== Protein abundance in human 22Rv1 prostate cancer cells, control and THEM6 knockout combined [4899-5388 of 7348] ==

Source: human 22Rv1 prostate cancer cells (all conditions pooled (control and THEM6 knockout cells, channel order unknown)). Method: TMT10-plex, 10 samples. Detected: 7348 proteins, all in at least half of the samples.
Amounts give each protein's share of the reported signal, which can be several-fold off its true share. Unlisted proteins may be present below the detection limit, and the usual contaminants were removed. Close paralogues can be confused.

4899. TIA1 | 14 ppm
4900. ERBB3 | 14 ppm
4901. PRPF18 | 14 ppm
4902. PIGN | 14 ppm
4903. TPPP | 14 ppm
4904. WNK2 | 14 ppm
4905. SNRPE | 14 ppm
4906. CLCN7 | 14 ppm
4907. RRN3 | 14 ppm
4908. EAPP | 14 ppm
4909. PPP1R21 | 14 ppm
4910. SMIM7 | 14 ppm
4911. EPHB3 | 14 ppm
4912. ETNK1 | 14 ppm
4913. KDM2B | 14 ppm
4914. ZC3H10 | 14 ppm
4915. ATP7A | 14 ppm
4916. CLDN4 | 14 ppm
4917. ACAD11 | 14 ppm
4918. FERMT1 | 14 ppm
4919. MED11 | 14 ppm
4920. FMNL1 | 13 ppm
4921. ANKMY2 | 13 ppm
4922. ARHGAP17 | 13 ppm
4923. KIAA1191 | 13 ppm
4924. CDC26 | 13 ppm
4925. SEZ6L2 | 13 ppm
4926. CCDC93 | 13 ppm
4927. NOS1AP | 13 ppm
4928. TDP1 | 13 ppm
4929. NUDT4 | 13 ppm
4930. PLCH1 | 13 ppm
4931. CZIB | 13 ppm
4932. RBKS | 13 ppm
4933. PTGR3 | 13 ppm
4934. GNB1 | 13 ppm
4935. NHSL1 | 13 ppm
4936. AVEN | 13 ppm
4937. FAM8A1 | 13 ppm
4938. PLEKHF2 | 13 ppm
4939. NDUFAF3 | 13 ppm
4940. TRADD | 13 ppm
4941. KDM6B | 13 ppm
4942. ADAM15 | 13 ppm
4943. MTMR9 | 13 ppm
4944. SPG11 | 13 ppm
4945. MBD4 | 13 ppm
4946. CKS1B | 13 ppm
4947. TCP11L1 | 13 ppm
4948. LPIN2 | 13 ppm
4949. STX8 | 13 ppm
4950. RRAGA/RRAGB | 13 ppm
4951. INO80 | 13 ppm
4952. SNX13 | 13 ppm
4953. CMTM6 | 13 ppm
4954. LONRF2 | 13 ppm
4955. PECR | 13 ppm
4956. IAH1 | 13 ppm
4957. XPNPEP3 | 13 ppm
4958. MYL6B | 13 ppm
4959. HSP90AB4P | 13 ppm
4960. KDM5A | 13 ppm
4961. DOP1A | 13 ppm
4962. CEP83 | 13 ppm
4963. ISCA1 | 13 ppm
4964. RAMAC | 13 ppm
4965. MCL1 | 13 ppm
4966. CSNK1G2 | 13 ppm
4967. RUSC1 | 13 ppm
4968. RAB5IF | 13 ppm
4969. C11orf96 | 13 ppm
4970. ORC4 | 13 ppm
4971. REST | 13 ppm
4972. TENT5A | 13 ppm
4973. TTC12 | 13 ppm
4974. FASTKD3 | 13 ppm
4975. IGF2BP2 | 13 ppm
4976. PPM1E | 13 ppm
4977. IFT57 | 13 ppm
4978. DVL2 | 13 ppm
4979. PCDH7 | 13 ppm
4980. NUBPL | 13 ppm
4981. RAB20 | 13 ppm
4982. PDZD8 | 13 ppm
4983. SENP2 | 13 ppm
4984. PEX16 | 13 ppm
4985. UBE2J2 | 13 ppm
4986. CPEB4 | 13 ppm
4987. HPF1 | 13 ppm
4988. POP7 | 13 ppm
4989. CNTRL | 13 ppm
4990. APP | 13 ppm
4991. NOP2 | 13 ppm
4992. PHF20L1 | 13 ppm
4993. MTRR | 13 ppm
4994. MED27 | 13 ppm
4995. WDR91 | 13 ppm
4996. PEX2 | 13 ppm
4997. PCGF6 | 13 ppm
4998. SRD5A3 | 13 ppm
4999. HIF1AN | 13 ppm
5000. MKLN1 | 13 ppm
5001. MED6 | 13 ppm
5002. ALKBH7 | 13 ppm
5003. GCSH | 13 ppm
5004. TRMT13 | 13 ppm
5005. KGD4 | 13 ppm
5006. ATP9B | 13 ppm
5007. HDAC5 | 13 ppm
5008. MOB3A | 13 ppm
5009. PAK6 | 13 ppm
5010. CCNDBP1 | 13 ppm
5011. EXPH5 | 13 ppm
5012. FNTB | 13 ppm
5013. UVSSA | 13 ppm
5014. ZNF593 | 13 ppm
5015. FHAD1 | 13 ppm
5016. RUFY3 | 13 ppm
5017. POM121C/POM121 | 13 ppm
5018. MARCHF5 | 13 ppm
5019. MTM1 | 13 ppm
5020. SECISBP2L | 13 ppm
5021. L3MBTL2 | 13 ppm
5022. CBX6 | 13 ppm
5023. CXADR | 13 ppm
5024. RPIA | 13 ppm
5025. THBS1 | 13 ppm
5026. NECAP2 | 13 ppm
5027. ARHGEF10 | 13 ppm
5028. ATP11B | 13 ppm
5029. FARP2 | 12 ppm
5030. UQCC4 | 12 ppm
5031. CRTAP | 12 ppm
5032. FAM169A | 12 ppm
5033. NRP1 | 12 ppm
5034. ATRN | 12 ppm
5035. BAD | 12 ppm
5036. MKRN2 | 12 ppm
5037. SMARCD3 | 12 ppm
5038. ALG3 | 12 ppm
5039. LCLAT1 | 12 ppm
5040. MINPP1 | 12 ppm
5041. EXOSC7 | 12 ppm
5042. SHPK | 12 ppm
5043. COL14A1 | 12 ppm
5044. TMC4 | 12 ppm
5045. CUL7 | 12 ppm
5046. RILP | 12 ppm
5047. RBL1 | 12 ppm
5048. KYAT1 | 12 ppm
5049. ZBTB7A | 12 ppm
5050. DCUN1D4 | 12 ppm
5051. ANKRD54 | 12 ppm
5052. UQCC6 | 12 ppm
5053. ARID1A | 12 ppm
5054. DTNBP1 | 12 ppm
5055. FNDC3B | 12 ppm
5056. DEPDC5 | 12 ppm
5057. RAB27B | 12 ppm
5058. LPIN1 | 12 ppm
5059. APTX | 12 ppm
5060. NKIRAS2 | 12 ppm
5061. LRP11 | 12 ppm
5062. FGD4 | 12 ppm
5063. YIPF6 | 12 ppm
5064. F8A1 | 12 ppm
5065. CAPN15 | 12 ppm
5066. PDK4 | 12 ppm
5067. HEATR5A | 12 ppm
5068. IREB2 | 12 ppm
5069. ATRIP | 12 ppm
5070. HDAC7 | 12 ppm
5071. MAPK14 | 12 ppm
5072. SH3PXD2B | 12 ppm
5073. GATAD1 | 12 ppm
5074. KATNB1 | 12 ppm
5075. TMEM51 | 12 ppm
5076. RALB | 12 ppm
5077. AAR2 | 12 ppm
5078. NXT1 | 12 ppm
5079. SCAI | 12 ppm
5080. B3GLCT | 12 ppm
5081. NUDT16 | 12 ppm
5082. TMEM231 | 12 ppm
5083. UBE2E3 | 12 ppm
5084. TRIM3 | 12 ppm
5085. DNMT3A | 12 ppm
5086. CBL | 12 ppm
5087. NHEJ1 | 12 ppm
5088. MSN | 12 ppm
5089. PARD6B | 12 ppm
5090. DROSHA | 12 ppm
5091. PIKFYVE | 12 ppm
5092. NTAN1 | 12 ppm
5093. TBC1D10A | 12 ppm
5094. NBN | 12 ppm
5095. JMJD1C | 12 ppm
5096. NIT1 | 12 ppm
5097. CRABP1 | 12 ppm
5098. LMAN2L | 12 ppm
5099. MAGEA6 | 12 ppm
5100. ESS2 | 12 ppm
5101. CNPY4 | 12 ppm
5102. ZNF48 | 12 ppm
5103. PYCR3 | 12 ppm
5104. MTFR2 | 12 ppm
5105. RPE | 12 ppm
5106. TCEAL1 | 12 ppm
5107. DNPEP | 12 ppm
5108. NKAPD1 | 12 ppm
5109. EP300 | 12 ppm
5110. BLOC1S4 | 12 ppm
5111. CCP110 | 12 ppm
5112. MOB4 | 12 ppm
5113. SEMA4C | 12 ppm
5114. CACUL1 | 12 ppm
5115. USP3 | 12 ppm
5116. TMEM41A | 12 ppm
5117. GABPB2 | 12 ppm
5118. ATG2B | 12 ppm
5119. SELENOF | 12 ppm
5120. VMA22 | 12 ppm
5121. TADA3 | 12 ppm
5122. INTS15 | 12 ppm
5123. SPIRE1 | 12 ppm
5124. AP1AR | 12 ppm
5125. GNA12 | 12 ppm
5126. CEND1 | 12 ppm
5127. BUB1 | 12 ppm
5128. ZNF281 | 12 ppm
5129. DNAJB14 | 12 ppm
5130. MCM3AP | 12 ppm
5131. SPIN1 | 12 ppm
5132. ATP5F1A | 12 ppm
5133. DGUOK | 12 ppm
5134. USP22 | 12 ppm
5135. UBE2A | 12 ppm
5136. SGSH | 12 ppm
5137. RAD17 | 12 ppm
5138. KEAP1 | 12 ppm
5139. ZNF280C | 12 ppm
5140. SELENOT | 12 ppm
5141. SMARCAL1 | 12 ppm
5142. CCNT2 | 12 ppm
5143. GGNBP2 | 12 ppm
5144. LMF2 | 12 ppm
5145. TMED8 | 12 ppm
5146. SLC44A4 | 12 ppm
5147. POMT1 | 12 ppm
5148. PDK3 | 12 ppm
5149. INPP5B | 12 ppm
5150. SNX14 | 12 ppm
5151. USF2 | 12 ppm
5152. SYT7 | 12 ppm
5153. PLPP3 | 12 ppm
5154. PTPRS | 11 ppm
5155. SIPA1 | 11 ppm
5156. TNFAIP2 | 11 ppm
5157. ANKRD24 | 11 ppm
5158. GSK3A | 11 ppm
5159. SS18 | 11 ppm
5160. ZNF768 | 11 ppm
5161. DENND11 | 11 ppm
5162. ADNP2 | 11 ppm
5163. RHPN1 | 11 ppm
5164. CXorf38 | 11 ppm
5165. NCOA1 | 11 ppm
5166. DAPK3 | 11 ppm
5167. MAPK12 | 11 ppm
5168. ATAT1 | 11 ppm
5169. RIPK2 | 11 ppm
5170. EMC3 | 11 ppm
5171. HIVEP1 | 11 ppm
5172. CLEC3B | 11 ppm
5173. ATF7IP | 11 ppm
5174. TANC1 | 11 ppm
5175. RHOB | 11 ppm
5176. CPNE2 | 11 ppm
5177. MAP4K2 | 11 ppm
5178. MTPAP | 11 ppm
5179. RASSF7 | 11 ppm
5180. BMP2K | 11 ppm
5181. CLSTN1 | 11 ppm
5182. SHROOM1 | 11 ppm
5183. GAL | 11 ppm
5184. ATN1 | 11 ppm
5185. RNF220 | 11 ppm
5186. SAP30 | 11 ppm
5187. CEPT1 | 11 ppm
5188. HMGA1 | 11 ppm
5189. SUPT7L | 11 ppm
5190. TOPORS | 11 ppm
5191. NPDC1 | 11 ppm
5192. ARPP19 | 11 ppm
5193. FLCN | 11 ppm
5194. TESC | 11 ppm
5195. VANGL1 | 11 ppm
5196. PIP4K2A | 11 ppm
5197. CALCOCO1 | 11 ppm
5198. BCAS3 | 11 ppm
5199. BBLN | 11 ppm
5200. MRTFB | 11 ppm
5201. DNAAF10 | 11 ppm
5202. CAP2 | 11 ppm
5203. KMT2B | 11 ppm
5204. CRYM | 11 ppm
5205. FBRSL1 | 11 ppm
5206. KIFAP3 | 11 ppm
5207. CDR2L | 11 ppm
5208. WDR13 | 11 ppm
5209. PTK7 | 11 ppm
5210. HOMER1 | 11 ppm
5211. PAIP1 | 11 ppm
5212. RIMS2 | 11 ppm
5213. FAM193A | 11 ppm
5214. RPP25L | 11 ppm
5215. MIEF1 | 11 ppm
5216. URGCP | 11 ppm
5217. GTF2H3 | 11 ppm
5218. EXOSC8 | 11 ppm
5219. PACS2 | 11 ppm
5220. PPIP5K1 | 11 ppm
5221. DNAJB4 | 11 ppm
5222. ARB2A | 11 ppm
5223. ELP4 | 11 ppm
5224. MRPS11 | 11 ppm
5225. PPP1R1B | 11 ppm
5226. JUND | 11 ppm
5227. LRRC41 | 11 ppm
5228. SAFB | 11 ppm
5229. BRAP | 11 ppm
5230. MGRN1 | 11 ppm
5231. RYBP | 11 ppm
5232. TNPO2 | 11 ppm
5233. FBXO7 | 11 ppm
5234. EVI5L | 11 ppm
5235. PDCD2L | 11 ppm
5236. ARHGEF39 | 11 ppm
5237. HOXB13 | 11 ppm
5238. TTC4 | 11 ppm
5239. EMC8 | 11 ppm
5240. DGKQ | 11 ppm
5241. FBXO21 | 11 ppm
5242. SORT1 | 11 ppm
5243. KDELR1/KDELR2 | 11 ppm
5244. USP4 | 11 ppm
5245. DTX3L | 11 ppm
5246. CAND2 | 11 ppm
5247. CASP8AP2 | 11 ppm
5248. FAM98C | 11 ppm
5249. HIVEP2 | 11 ppm
5250. SLC19A1 | 11 ppm
5251. ACD | 11 ppm
5252. RTN4 | 11 ppm
5253. APIP | 11 ppm
5254. CLASRP | 11 ppm
5255. MPV17L2 | 11 ppm
5256. MRPL42 | 11 ppm
5257. CDKN1C | 11 ppm
5258. ALG11 | 11 ppm
5259. MIER3 | 11 ppm
5260. LYRM4 | 11 ppm
5261. MROH6 | 11 ppm
5262. LETMD1 | 11 ppm
5263. NCOA3 | 11 ppm
5264. MTMR2 | 11 ppm
5265. HIKESHI | 11 ppm
5266. HDDC2 | 11 ppm
5267. C18orf21 | 11 ppm
5268. TNFRSF19 | 11 ppm
5269. CHSY1 | 11 ppm
5270. PYCARD | 11 ppm
5271. SDHAF1 | 11 ppm
5272. GPN1 | 11 ppm
5273. CCDC88C | 11 ppm
5274. RPS6KA5 | 11 ppm
5275. TWNK | 11 ppm
5276. DPH7 | 11 ppm
5277. SURF4 | 11 ppm
5278. SIN3B | 11 ppm
5279. JADE3 | 11 ppm
5280. AKAP10 | 11 ppm
5281. CHD6 | 11 ppm
5282. MARF1 | 11 ppm
5283. TEX2 | 10 ppm
5284. PHF8 | 10 ppm
5285. PUSL1 | 10 ppm
5286. ARMCX3 | 10 ppm
5287. KDF1 | 10 ppm
5288. RBM23 | 10 ppm
5289. PRR5 | 10 ppm
5290. MAP4K3 | 10 ppm
5291. TROAP | 10 ppm
5292. PFKFB3 | 10 ppm
5293. CHDH | 10 ppm
5294. STK4 | 10 ppm
5295. AUH | 10 ppm
5296. TXNDC11 | 10 ppm
5297. MEX3C | 10 ppm
5298. PARD6A | 10 ppm
5299. CEP78 | 10 ppm
5300. PYGO2 | 10 ppm
5301. FBXL17 | 10 ppm
5302. GCAT | 10 ppm
5303. NCOA6 | 10 ppm
5304. TRPM7 | 10 ppm
5305. RECQL4 | 10 ppm
5306. MAP4K4 | 10 ppm
5307. STX16 | 10 ppm
5308. IFT140 | 10 ppm
5309. DENND1A | 10 ppm
5310. LRIF1 | 10 ppm
5311. POLR2J/POLR2J3/POLR2J2 | 10 ppm
5312. TNIK | 10 ppm
5313. GDPGP1 | 10 ppm
5314. SLC12A6/SLC12A4 | 10 ppm
5315. MANSC1 | 10 ppm
5316. NCKIPSD | 10 ppm
5317. DHX40 | 10 ppm
5318. DERL2 | 10 ppm
5319. GALNT3 | 10 ppm
5320. SH3BGRL2 | 10 ppm
5321. DCTD | 10 ppm
5322. SBF2 | 10 ppm
5323. TMEM30A | 10 ppm
5324. CRLF3 | 10 ppm
5325. TUBE1 | 10 ppm
5326. MTMR3 | 10 ppm
5327. ZFAND2B | 10 ppm
5328. NES | 10 ppm
5329. TRIM41 | 10 ppm
5330. ENTR1 | 10 ppm
5331. DTL | 10 ppm
5332. ZFPL1 | 10 ppm
5333. MADD | 10 ppm
5334. HIRIP3 | 10 ppm
5335. ERI1 | 10 ppm
5336. FZR1 | 10 ppm
5337. PICK1 | 10 ppm
5338. MAP9 | 10 ppm
5339. CDC34 | 10 ppm
5340. PLXND1 | 10 ppm
5341. GALNT11 | 10 ppm
5342. ASAP2 | 10 ppm
5343. RTEL1 | 10 ppm
5344. MEX3A | 10 ppm
5345. RBBP9 | 10 ppm
5346. BIRC2 | 10 ppm
5347. TRAM1 | 10 ppm
5348. B3GALT6 | 10 ppm
5349. DYNC2I1 | 10 ppm
5350. HAUS1 | 10 ppm
5351. LIAS | 10 ppm
5352. TATDN3 | 10 ppm
5353. NUDT8 | 10 ppm
5354. TRIM11 | 10 ppm
5355. ARL6IP1 | 10 ppm
5356. CEP76 | 9.9 ppm
5357. TAP2 | 9.9 ppm
5358. TRPT1 | 9.9 ppm
5359. OBSL1 | 9.9 ppm
5360. ELP6 | 9.9 ppm
5361. KIAA0319L | 9.9 ppm
5362. MYO5C | 9.9 ppm
5363. CD276 | 9.9 ppm
5364. TMEM106C | 9.9 ppm
5365. TAF7 | 9.9 ppm
5366. PTRH2 | 9.9 ppm
5367. DPY19L4 | 9.9 ppm
5368. RGS3 | 9.9 ppm
5369. UHRF2 | 9.8 ppm
5370. CILP2 | 9.8 ppm
5371. ERO1B | 9.8 ppm
5372. ARHGAP8 | 9.8 ppm
5373. WASHC3 | 9.8 ppm
5374. CADM4 | 9.8 ppm
5375. TAF12 | 9.8 ppm
5376. SMARCAD1 | 9.8 ppm
5377. SETMAR | 9.8 ppm
5378. KCTD13 | 9.8 ppm
5379. CYHR1 | 9.8 ppm
5380. WRN | 9.8 ppm
5381. GLDC | 9.8 ppm
5382. NPNT | 9.8 ppm
5383. OSBPL5 | 9.8 ppm
5384. SIRT5 | 9.8 ppm
5385. OTUD7B | 9.7 ppm
5386. CAPG | 9.7 ppm
5387. ALDH9A1 | 9.7 ppm
5388. GRK6 | 9.7 ppm